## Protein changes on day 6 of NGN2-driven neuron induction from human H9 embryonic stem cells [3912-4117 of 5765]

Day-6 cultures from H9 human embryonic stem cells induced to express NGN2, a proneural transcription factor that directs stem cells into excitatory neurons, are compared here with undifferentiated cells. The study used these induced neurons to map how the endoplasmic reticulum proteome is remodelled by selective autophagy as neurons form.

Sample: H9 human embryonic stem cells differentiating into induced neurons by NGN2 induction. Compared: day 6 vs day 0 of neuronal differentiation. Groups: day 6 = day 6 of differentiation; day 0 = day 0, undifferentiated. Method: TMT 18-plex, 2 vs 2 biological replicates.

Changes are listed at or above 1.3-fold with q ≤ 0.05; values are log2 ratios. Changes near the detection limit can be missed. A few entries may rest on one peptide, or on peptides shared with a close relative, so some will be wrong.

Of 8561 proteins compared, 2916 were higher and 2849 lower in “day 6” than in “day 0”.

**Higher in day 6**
gene,name,log2 ratio,same direction in
TMEM200A,Transmembrane protein 200A,+0.7,2/2
TEAD1,Transcriptional enhancer factor TEF-1,+0.7,2/2
SRCIN1,SRC kinase signaling inhibitor 1,+0.7,2/2
POLK,DNA polymerase kappa,+0.7,2/2
CEP41,Centrosomal protein of 41 kDa,+0.7,2/2
MT-CYB,Cytochrome b,+0.7,2/2
PRX,Periaxin,+0.7,2/2
DCTN6,Dynactin subunit 6,+0.7,2/2
HIRIP3,HIRA-interacting protein 3,+0.7,2/2
PEF1,Peflin,+0.7,2/2
GPR180,Integral membrane protein GPR180,+0.7,2/2
PRPF39,Pre-mRNA-processing factor 39,+0.7,2/2
RPTOR,Regulatory-associated protein of mTOR,+0.7,2/2
NECAP1,Adaptin ear-binding coat-associated protein 1,+0.7,2/2
SPRYD7,SPRY domain-containing protein 7,+0.7,2/2
NDUFS8,"NADH dehydrogenase [ubiquinone] iron-sulfur protein 8, mitochondrial",+0.7,2/2
SLFN11,Schlafen family member 11,+0.7,2/2
VPS39,Vam6/Vps39-like protein,+0.7,2/2
MIB1,E3 ubiquitin-protein ligase MIB1,+0.7,2/2
WASH2P,WAS protein family homolog 2,+0.7,2/2
GNA11,Guanine nucleotide-binding protein subunit alpha-11,+0.7,2/2
RALY,RNA-binding protein Raly,+0.7,2/2
KXD1,KxDL motif-containing protein 1,+0.7,2/2
GAB1,GRB2-associated-binding protein 1,+0.7,2/2
REEP2,Receptor expression-enhancing protein 2,+0.7,2/2
ZNF654,Zinc finger protein 654,+0.7,2/2
SPTAN1,"Spectrin alpha chain, non-erythrocytic 1",+0.7,2/2
CMSS1,Protein CMSS1,+0.7,2/2
DDRGK1,DDRGK domain-containing protein 1,+0.7,2/2
VWA5B2,von Willebrand factor A domain-containing protein 5B2,+0.7,2/2
PEX5,Peroxisomal targeting signal 1 receptor,+0.7,2/2
ALDH2,"Aldehyde dehydrogenase, mitochondrial",+0.7,2/2
POGK,Pogo transposable element with KRAB domain,+0.7,2/2
LMNB1,Lamin-B1,+0.7,2/2
BLOC1S1,Biogenesis of lysosome-related organelles complex 1 subunit 1,+0.7,2/2
TATDN3,Deoxyribonuclease TATDN3,+0.7,2/2
RAD21,Double-strand-break repair protein rad21 homolog,+0.7,2/2
FAM53C,Protein FAM53C,+0.7,2/2
MED8,Mediator of RNA polymerase II transcription subunit 8,+0.7,2/2
MCAM,Cell surface glycoprotein MUC18,+0.7,2/2
MAN2B1,Lysosomal alpha-mannosidase,+0.7,2/2
PACS1,Phosphofurin acidic cluster sorting protein 1,+0.7,2/2
SLC27A1,Long-chain fatty acid transport protein 1,+0.7,2/2
HDAC5,Histone deacetylase 5,+0.7,2/2
DAGLA,Diacylglycerol lipase-alpha,+0.7,2/2
MTX3,Metaxin-3,+0.7,2/2
ANKRD49,Ankyrin repeat domain-containing protein 49,+0.7,2/2
MTMR3,"Phosphatidylinositol-3,5-bisphosphate 3-phosphatase MTMR3",+0.7,2/2
TSG101,Tumor susceptibility gene 101 protein,+0.7,2/2
CDK16,Cyclin-dependent kinase 16,+0.7,2/2
SFXN1,Sideroflexin-1,+0.7,2/2
CORO1B,Coronin-1B,+0.7,2/2
WDR73,Integrator complex assembly factor WDR73,+0.7,2/2
PPP3CB,Serine/threonine-protein phosphatase 2B catalytic subunit beta isoform,+0.7,2/2
KLHL11,Kelch-like protein 11,+0.7,2/2
LAMA1,Laminin subunit alpha-1,+0.7,2/2
R3HCC1,R3H and coiled-coil domain-containing protein 1,+0.7,2/2
AMOTL2,Angiomotin-like protein 2,+0.7,2/2
MAP7D1,MAP7 domain-containing protein 1,+0.7,2/2
FES,Tyrosine-protein kinase Fes/Fps,+0.7,2/2
PALLD,Palladin,+0.7,2/2
TMEM11,"Transmembrane protein 11, mitochondrial",+0.7,2/2
RAB3D,Ras-related protein Rab-3D,+0.7,2/2
BORCS6,BLOC-1-related complex subunit 6,+0.7,2/2
ARHGAP33,Rho GTPase-activating protein 33,+0.7,2/2
COL4A2,Collagen alpha-2(IV) chain,+0.7,2/2
MYH1,Myosin-1,+0.7,2/2
CELF2,CUGBP Elav-like family member 2,+0.7,2/2
MECP2,Methyl-CpG-binding protein 2,+0.7,2/2
TNFRSF10B,Tumor necrosis factor receptor superfamily member 10B,+0.7,2/2
VPS16,Vacuolar protein sorting-associated protein 16 homolog,+0.7,2/2
ASMTL,Probable bifunctional dTTP/UTP pyrophosphatase/methyltransferase protein,+0.7,2/2
SENP8,Sentrin-specific protease 8,+0.7,2/2
UNC13A,Protein unc-13 homolog A,+0.7,2/2
RNF146,E3 ubiquitin-protein ligase RNF146,+0.7,2/2
CCNDBP1,Cyclin-D1-binding protein 1,+0.7,2/2
NES,Nestin,+0.7,2/2
RAB28,Ras-related protein Rab-28,+0.7,2/2
DVL3,Segment polarity protein dishevelled homolog DVL-3,+0.7,2/2
DLGAP4,Disks large-associated protein 4,+0.7,2/2
STRIP2,Striatin-interacting protein 2,+0.7,2/2
FAM98C,Protein FAM98C,+0.7,2/2
SLAIN2,SLAIN motif-containing protein 2,+0.7,2/2
ZNF608,Zinc finger protein 608,+0.7,2/2
BCL2L2,Bcl-2-like protein 2,+0.7,2/2
CNPY3,Protein canopy homolog 3,+0.7,2/2
UFM1,Ubiquitin-fold modifier 1,+0.7,2/2
SH3GLB2,Endophilin-B2,+0.7,2/2
ARHGAP5,Rho GTPase-activating protein 5,+0.7,2/2
VPS52,Vacuolar protein sorting-associated protein 52 homolog,+0.7,2/2
JAGN1,Protein jagunal homolog 1,+0.7,2/2
ABL2,Tyrosine-protein kinase ABL2,+0.7,2/2
TSC2,Tuberin,+0.7,2/2
C11orf68,UPF0696 protein C11orf68,+0.7,2/2
ABITRAM,Protein Abitram,+0.7,2/2
DTNBP1,Dysbindin,+0.7,2/2
SEC61A2,Protein transport protein Sec61 subunit alpha isoform 2,+0.7,2/2
SLC25A12,"Electrogenic aspartate/glutamate antiporter SLC25A12, mitochondrial",+0.7,2/2
MFHAS1,Malignant fibrous histiocytoma-amplified sequence 1,+0.7,2/2
RAB39A,Ras-related protein Rab-39A,+0.7,2/2
CMBL,Carboxymethylenebutenolidase homolog,+0.7,2/2
AK2,"Adenylate kinase 2, mitochondrial",+0.7,2/2
PTDSS2,Phosphatidylserine synthase 2,+0.7,2/2

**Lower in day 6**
gene,protein,log2 ratio,same direction in
ADSS1,Adenylosuccinate synthetase isozyme 1,-0.7,2/2
POLD1,DNA polymerase delta catalytic subunit,-0.7,2/2
METTL17,"Ribosome assembly protein METTL17, mitochondrial",-0.7,2/2
TPD52,Tumor protein D52,-0.7,2/2
LRRC41,Leucine-rich repeat-containing protein 41,-0.7,2/2
DR1,Protein Dr1,-0.7,2/2
SYNCRIP,Heterogeneous nuclear ribonucleoprotein Q,-0.7,2/2
PNN,Pinin,-0.7,2/2
STIMATE,Store-operated calcium entry regulator STIMATE,-0.7,2/2
UBE2A,Ubiquitin-conjugating enzyme E2 A,-0.7,2/2
PPID,Peptidyl-prolyl cis-trans isomerase D,-0.7,2/2
PEX1,Peroxisomal ATPase PEX1,-0.7,2/2
EIF4G3,Eukaryotic translation initiation factor 4 gamma 3,-0.7,2/2
YAP1,Transcriptional coactivator YAP1,-0.7,2/2
BAHD1,Bromo adjacent homology domain-containing 1 protein,-0.7,2/2
PRMT7,Protein arginine N-methyltransferase 7,-0.7,2/2
TIAL1,Nucleolysin TIAR,-0.7,2/2
GIGYF2,GRB10-interacting GYF protein 2,-0.7,2/2
SET,Protein SET,-0.7,2/2
TRAIP,E3 ubiquitin-protein ligase TRAIP,-0.7,2/2
POLE,DNA polymerase epsilon catalytic subunit A,-0.7,2/2
ASNSD1,Asparagine synthetase domain-containing protein 1,-0.7,2/2
SNAP47,Synaptosomal-associated protein 47,-0.7,2/2
NCKIPSD,NCK-interacting protein with SH3 domain,-0.7,2/2
POLR3D,DNA-directed RNA polymerase III subunit RPC4,-0.7,2/2
PPIG,Peptidyl-prolyl cis-trans isomerase G,-0.7,2/2
NXT1,NTF2-related export protein 1,-0.7,2/2
PPFIBP1,Liprin-beta-1,-0.7,2/2
PRMT5,Protein arginine N-methyltransferase 5,-0.7,2/2
CSNK1A1,Casein kinase I isoform alpha,-0.7,2/2
EEF1B2,Elongation factor 1-beta,-0.7,2/2
USP33,Ubiquitin carboxyl-terminal hydrolase 33,-0.7,2/2
PNKP,Bifunctional polynucleotide phosphatase/kinase,-0.7,2/2
GTPBP2,GTP-binding protein 2,-0.7,2/2
PDCD10,Programmed cell death protein 10,-0.7,2/2
GSPT1,Eukaryotic peptide chain release factor GTP-binding subunit ERF3A,-0.7,2/2
NSUN2,RNA cytosine C(5)-methyltransferase NSUN2,-0.7,2/2
CCT6A,T-complex protein 1 subunit zeta,-0.7,2/2
PLEKHG4,Puratrophin-1,-0.7,2/2
GPRC5C,G-protein coupled receptor family C group 5 member C,-0.7,2/2
CHRAC1,Chromatin accessibility complex protein 1,-0.7,2/2
KARS1,Lysine--tRNA ligase,-0.7,2/2
SLC16A1,Monocarboxylate transporter 1,-0.7,2/2
AMPD2,AMP deaminase 2,-0.7,2/2
MTCL1,Microtubule cross-linking factor 1,-0.7,2/2
ZNF507,Zinc finger protein 507,-0.7,2/2
EIF3E,Eukaryotic translation initiation factor 3 subunit E,-0.7,2/2
TEFM,"Transcription elongation factor, mitochondrial",-0.7,2/2
N4BP2,NEDD4-binding protein 2,-0.7,2/2
TGS1,Trimethylguanosine synthase,-0.7,2/2
SPTY2D1,Protein SPT2 homolog,-0.7,2/2
WDR33,pre-mRNA 3' end processing protein WDR33,-0.7,2/2
NUP210,Nuclear pore membrane glycoprotein 210,-0.7,2/2
DNAJC7,DnaJ homolog subfamily C member 7,-0.7,2/2
CWF19L2,CWF19-like protein 2,-0.7,2/2
THOC6,THO complex subunit 6,-0.7,2/2
RPS6KC1,Ribosomal protein S6 kinase delta-1,-0.7,2/2
NUP93,Nuclear pore complex protein Nup93,-0.7,2/2
ANKRD24,Ankyrin repeat domain-containing protein 24,-0.7,2/2
PTGES3,Prostaglandin E synthase 3,-0.6,2/2
NCAPD2,Condensin complex subunit 1,-0.6,2/2
CCT8,T-complex protein 1 subunit theta,-0.6,2/2
LRPPRC,"Leucine-rich PPR motif-containing protein, mitochondrial",-0.6,2/2
PRMT1,Protein arginine N-methyltransferase 1,-0.6,2/2
PDE9A,"High affinity cGMP-specific 3',5'-cyclic phosphodiesterase 9A",-0.6,2/2
ALKBH7,"Alpha-ketoglutarate-dependent dioxygenase alkB homolog 7, mitochondrial",-0.6,2/2
UPRT,Uracil phosphoribosyltransferase homolog,-0.6,2/2
INPP5J,"Phosphatidylinositol 4,5-bisphosphate 5-phosphatase A",-0.6,2/2
LMNA,Prelamin-A/C,-0.6,2/2
APEH,Acylamino-acid-releasing enzyme,-0.6,2/2
EHBP1,EH domain-binding protein 1,-0.6,2/2
SEC23IP,SEC23-interacting protein,-0.6,2/2
STXBP5,Syntaxin-binding protein 5,-0.6,2/2
BARGIN,Bargin,-0.6,2/2
ZFP36L1,mRNA decay activator protein ZFP36L1,-0.6,2/2
CDK12,Cyclin-dependent kinase 12,-0.6,2/2
KDM3A,Lysine-specific demethylase 3A,-0.6,2/2
SLC27A4,Long-chain fatty acid transport protein 4,-0.6,2/2
EPS8L2,Epidermal growth factor receptor kinase substrate 8-like protein 2,-0.6,2/2
SMPD2,Sphingomyelin phosphodiesterase 2,-0.6,2/2
USP10,Ubiquitin carboxyl-terminal hydrolase 10,-0.6,2/2
MRPL41,Large ribosomal subunit protein mL41,-0.6,2/2
GOSR1,Golgi SNAP receptor complex member 1,-0.6,2/2
HSPA5,Endoplasmic reticulum chaperone BiP,-0.6,2/2
DNAJC19,Mitochondrial import inner membrane translocase subunit TIM14,-0.6,2/2
SPEN,Msx2-interacting protein,-0.6,2/2
DHX35,Probable ATP-dependent RNA helicase DHX35,-0.6,2/2
SRC,Proto-oncogene tyrosine-protein kinase Src,-0.6,2/2
BCAP31,B-cell receptor-associated protein 31,-0.6,2/2
BOD1L1,Biorientation of chromosomes in cell division protein 1-like 1,-0.6,2/2
MIDN,Midnolin,-0.6,2/2
PKN3,Serine/threonine-protein kinase N3,-0.6,2/2
PCBP3,Poly(rC)-binding protein 3,-0.6,2/2
THRAP3,Thyroid hormone receptor-associated protein 3,-0.6,2/2
ATP5MG,"ATP synthase F(0) complex subunit g, mitochondrial",-0.6,2/2
HMCN1,Hemicentin-1,-0.6,2/2
RTTN,Rotatin,-0.6,2/2
UBL4A,Ubiquitin-like protein 4A,-0.6,2/2
RYBP,RING1 and YY1-binding protein,-0.6,2/2
ENTPD7,Ectonucleoside triphosphate diphosphohydrolase 7,-0.6,2/2
RAB33B,Ras-related protein Rab-33B,-0.6,2/2
RBM27,RNA-binding protein 27,-0.6,2/2
WDFY2,WD repeat and FYVE domain-containing protein 2,-0.6,2/2